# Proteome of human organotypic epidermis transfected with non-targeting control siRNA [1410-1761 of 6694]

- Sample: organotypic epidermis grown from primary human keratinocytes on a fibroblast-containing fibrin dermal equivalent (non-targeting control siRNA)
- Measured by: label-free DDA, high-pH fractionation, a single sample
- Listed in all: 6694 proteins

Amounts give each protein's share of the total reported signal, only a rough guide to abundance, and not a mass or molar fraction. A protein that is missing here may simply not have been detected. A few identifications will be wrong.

1410. MPP7	83 ppm
1411. HEATR1	83 ppm
1412. PPP1CA	83 ppm
1413. SNX1	83 ppm
1414. NDUFAB1	83 ppm
1415. RNF39	83 ppm
1416. HERC4	83 ppm
1417. VSNL1	83 ppm
1418. RTCA	83 ppm
1419. ITGA3	83 ppm
1420. ST14	83 ppm
1421. APMAP	83 ppm
1422. TNFAIP2	82 ppm
1423. SNX9	82 ppm
1424. ARMT1	82 ppm
1425. RABGGTA	82 ppm
1426. STXBP3	82 ppm
1427. CLUH	82 ppm
1428. OPA1	82 ppm
1429. WDR11	82 ppm
1430. Dnaja1	82 ppm
1431. SRPRA	82 ppm
1432. RBBP7	82 ppm
1433. NUDT19	82 ppm
1434. TMCO1	82 ppm
1435. GSTZ1	81 ppm
1436. MON2	81 ppm
1437. DDAH2	81 ppm
1438. MTX2	81 ppm
1439. ANP32A	80 ppm
1440. DERA	80 ppm
1441. COX5B	80 ppm
1442. PDHA1	80 ppm
1443. SLC44A2	80 ppm
1444. EIF2AK2	80 ppm
1445. UFSP2	80 ppm
1446. OSBPL2	80 ppm
1447. ARL3	80 ppm
1448. SDHB	80 ppm
1449. ATP13A2	80 ppm
1450. MCCC2	79 ppm
1451. OAS3	79 ppm
1452. CAPRIN1	79 ppm
1453. MLEC	79 ppm
1454. LMNB2	79 ppm
1455. VPS51	79 ppm
1456. CPT2	79 ppm
1457. DRG2	79 ppm
1458. TREX2	79 ppm
1459. RALGAPB	79 ppm
1460. THRAP3	79 ppm
1461. PPIF	79 ppm
1462. BCAP31	79 ppm
1463. RRBP1	79 ppm
1464. CYRIB	79 ppm
1465. ERAP2	79 ppm
1466. VASP	78 ppm
1467. NDUFA8	78 ppm
1468. FAM120A	78 ppm
1469. ELOB	78 ppm
1470. XRN2	78 ppm
1471. HTATIP2	78 ppm
1472. ENOPH1	78 ppm
1473. BRIX1	78 ppm
1474. UBXN1	78 ppm
1475. PTRH2	77 ppm
1476. SF3B2	77 ppm
1477. SLC25A12	77 ppm
1478. TSG101	77 ppm
1479. COMP	77 ppm
1480. RPS6KA3	77 ppm
1481. DDX60	77 ppm
1482. PTK6	77 ppm
1483. CNOT9	77 ppm
1484. RNASE7	77 ppm
1485. TIPRL	77 ppm
1486. BAG6	77 ppm
1487. MGLL	77 ppm
1488. NPLOC4	77 ppm
1489. SNRPF	76 ppm
1490. DARS2	76 ppm
1491. PRPS2	76 ppm
1492. CYB5A	76 ppm
1493. COPZ1	76 ppm
1494. MRI1	76 ppm
1495. PNPLA6	76 ppm
1496. APPL1	76 ppm
1497. TIMM44	76 ppm
1498. TIGAR	75 ppm
1499. NCSTN	75 ppm
1500. CD59	75 ppm
1501. NUP98	75 ppm
1502. TACSTD2	75 ppm
1503. MAP2K4	75 ppm
1504. NAT10	75 ppm
1505. AKAP13	75 ppm
1506. SEC11A	75 ppm
1507. TBC1D9B	75 ppm
1508. CUL4A	75 ppm
1509. SRPRB	75 ppm
1510. KYAT3	75 ppm
1511. GTPBP4	75 ppm
1512. CLINT1	75 ppm
1513. PAPSS1	74 ppm
1514. WASHC4	74 ppm
1515. PDXDC1	74 ppm
1516. UBE3A	74 ppm
1517. EPS15L1	74 ppm
1518. G3BP2	74 ppm
1519. LAMTOR5	74 ppm
1520. RAB5B	74 ppm
1521. GMPPA	74 ppm
1522. EIF2B1	74 ppm
1523. TMX3	74 ppm
1524. ACAT1	74 ppm
1525. UGDH	73 ppm
1526. MGST1	73 ppm
1527. PIR	73 ppm
1528. HEPHL1	73 ppm
1529. ATP6V0C	73 ppm
1530. UBAP2L	73 ppm
1531. TBCA	73 ppm
1532. CRKL	73 ppm
1533. PPT1	72 ppm
1534. NADH4	72 ppm
1535. PPME1	72 ppm
1536. GAK	72 ppm
1537. ALYREF	72 ppm
1538. DPP7	72 ppm
1539. SMS	72 ppm
1540. CD2AP	72 ppm
1541. CD81	72 ppm
1542. XDH	72 ppm
1543. IL1F10	72 ppm
1544. GSS	71 ppm
1545. CTBP1	71 ppm
1546. TAGLN	71 ppm
1547. FAT2	71 ppm
1548. TMPO	71 ppm
1549. SPCS2	71 ppm
1550. OXCT1	71 ppm
1551. TBC1D23	71 ppm
1552. DBN1	71 ppm
1553. ITPRID2	71 ppm
1554. EXOC8	71 ppm
1555. NEBL	71 ppm
1556. TAP1	71 ppm
1557. CELSR2	71 ppm
1558. NOL9	71 ppm
1559. MYCBP2	70 ppm
1560. FHIP1A	70 ppm
1561. RAB25	70 ppm
1562. SMU1	70 ppm
1563. RETSAT	70 ppm
1564. PSME3	70 ppm
1565. NCBP1	70 ppm
1566. EPHX2	70 ppm
1567. ALDH2	70 ppm
1568. VSIG10L	70 ppm
1569. MAPK13	70 ppm
1570. VPS11	70 ppm
1571. UBE4A	70 ppm
1572. AGPS	69 ppm
1573. IPO9	69 ppm
1574. UPK1B	69 ppm
1575. SMARCC1	69 ppm
1576. TEX10	69 ppm
1577. VPS53	69 ppm
1578. GNG12	69 ppm
1579. SEC23IP	69 ppm
1580. LNPEP	69 ppm
1581. EWSR1	69 ppm
1582. BLVRA	68 ppm
1583. SQLE	68 ppm
1584. GNA15	68 ppm
1585. DOCK7	68 ppm
1586. UFC1	68 ppm
1587. TAF15	68 ppm
1588. HTT	68 ppm
1589. MRPL4	68 ppm
1590. C11orf54	68 ppm
1591. DDRGK1	68 ppm
1592. SDR9C7	68 ppm
1593. ARMC1	68 ppm
1594. PMPCB	68 ppm
1595. ACADM	68 ppm
1596. ALDH16A1	68 ppm
1597. CAVIN1	68 ppm
1598. TM9SF4	67 ppm
1599. GOLPH3	67 ppm
1600. CPSF6	67 ppm
1601. MUC1	67 ppm
1602. NUP107	67 ppm
1603. MAN2C1	67 ppm
1604. CUTA	67 ppm
1605. UBLCP1	67 ppm
1606. PROM2	67 ppm
1607. PRSS22	67 ppm
1608. PMVK	67 ppm
1609. WASF2	67 ppm
1610. AGK	67 ppm
1611. DDX21	67 ppm
1612. PTRHD1	67 ppm
1613. SPR	67 ppm
1614. Q9NXW1 – Translationally-controlled tumor protein	67 ppm
1615. CTSH	67 ppm
1616. OSTC	67 ppm
1617. UBE4B	67 ppm
1618. JPT1	67 ppm
1619. HARS1	66 ppm
1620. CLASP1	66 ppm
1621. PDS5A	66 ppm
1622. GYG1	66 ppm
1623. BCL2L13	66 ppm
1624. GOLGB1	66 ppm
1625. CCAR1	66 ppm
1626. SH3GLB1	66 ppm
1627. RCC1	66 ppm
1628. U2SURP	66 ppm
1629. DAP3	66 ppm
1630. ARG1	66 ppm
1631. DKC1	65 ppm
1632. FCHO2	65 ppm
1633. RAB3GAP2	65 ppm
1634. SF1	65 ppm
1635. ACTR10	65 ppm
1636. DLG1	65 ppm
1637. HSD11B2	65 ppm
1638. ATG7	65 ppm
1639. APPL2	65 ppm
1640. HGS	65 ppm
1641. CREG1	65 ppm
1642. PSMB6	65 ppm
1643. SH3PXD2B	65 ppm
1644. AKR1C1	65 ppm
1645. NIF3L1	65 ppm
1646. ARFIP1	65 ppm
1647. PPP2R5C	65 ppm
1648. CMAS	65 ppm
1649. OVCA2	65 ppm
1650. HINT2	64 ppm
1651. VBP1	64 ppm
1652. TOR1AIP2	64 ppm
1653. HDHD5	64 ppm
1654. RECQL	64 ppm
1655. VPS28	64 ppm
1656. COLGALT1	64 ppm
1657. MPRIP	64 ppm
1658. DIS3	64 ppm
1659. PTPN12	64 ppm
1660. RPL36	64 ppm
1661. CSDE1	64 ppm
1662. GATD3	64 ppm
1663. ATP6V1D	64 ppm
1664. VPS45	64 ppm
1665. COL12A1	64 ppm
1666. ARRB1	63 ppm
1667. ACADS	63 ppm
1668. HIBCH	63 ppm
1669. TBRG4	63 ppm
1670. EDC4	63 ppm
1671. RPTN	63 ppm
1672. EPHX3	63 ppm
1673. HMGB3	63 ppm
1674. PANK4	63 ppm
1675. ATP5ME	63 ppm
1676. ARMC10	62 ppm
1677. FRYL	62 ppm
1678. FTH1	62 ppm
1679. TPP1	62 ppm
1680. MPV17	62 ppm
1681. TFG	62 ppm
1682. COMMD2	62 ppm
1683. POFUT1	62 ppm
1684. P4HA2	62 ppm
1685. SERPINE1	62 ppm
1686. LAMTOR2	62 ppm
1687. ATP6V1C1	62 ppm
1688. EEF1E1	62 ppm
1689. CLCA2	62 ppm
1690. TWF2	61 ppm
1691. GOLGA2	61 ppm
1692. ERGIC1	61 ppm
1693. TRIP12	61 ppm
1694. LCMT1	61 ppm
1695. SGTA	61 ppm
1696. MOB4	61 ppm
1697. Fkbp2	61 ppm
1698. RAP1B	61 ppm
1699. ACTR1B	61 ppm
1700. SRRM1	61 ppm
1701. MYG1	61 ppm
1702. EFL1	61 ppm
1703. UBQLN1	60 ppm
1704. ARHGDIB	60 ppm
1705. HLA-A	60 ppm
1706. SH3BGRL	60 ppm
1707. BZW2	60 ppm
1708. BCAT2	60 ppm
1709. IAH1	60 ppm
1710. RPA1	60 ppm
1711. HDHD3	60 ppm
1712. PKP2	60 ppm
1713. HSDL2	60 ppm
1714. PARP4	60 ppm
1715. BNIPL	60 ppm
1716. FKBP15	60 ppm
1717. PNPT1	60 ppm
1718. ITPR2	60 ppm
1719. CYB5B	60 ppm
1720. GFM1	59 ppm
1721. SRSF1	59 ppm
1722. SUPT16H	59 ppm
1723. NUP188	59 ppm
1724. MAVS	59 ppm
1725. PSME4	59 ppm
1726. COL17A1	59 ppm
1727. DYNLT3	59 ppm
1728. STARD10	59 ppm
1729. SERPINB8	59 ppm
1730. TRIP6	59 ppm
1731. PARP9	58 ppm
1732. COG7	58 ppm
1733. NDUFA12	58 ppm
1734. FAM98B	58 ppm
1735. CYP51A1	58 ppm
1736. PPP2R5E	58 ppm
1737. COPS6	58 ppm
1738. PPP4C	58 ppm
1739. A0A0G2KUN8	58 ppm
1740. VPS41	58 ppm
1741. GAPVD1	58 ppm
1742. NDUFS7	58 ppm
1743. UBE2G2	58 ppm
1744. PLAU	58 ppm
1745. IMUP	58 ppm
1746. VPS39	58 ppm
1747. AHCYL1	58 ppm
1748. CDH3	58 ppm
1749. TPD52L2	57 ppm
1750. LPCAT1	57 ppm
1751. GID8	57 ppm
1752. RALA	57 ppm
1753. SEC16A	57 ppm
1754. MSMO1	57 ppm
1755. CSRP1	57 ppm
1756. ACADSB	57 ppm
1757. VTA1	57 ppm
1758. SLC6A14	57 ppm
1759. COMMD8	57 ppm
1760. GLMN	57 ppm
1761. LTN1	57 ppm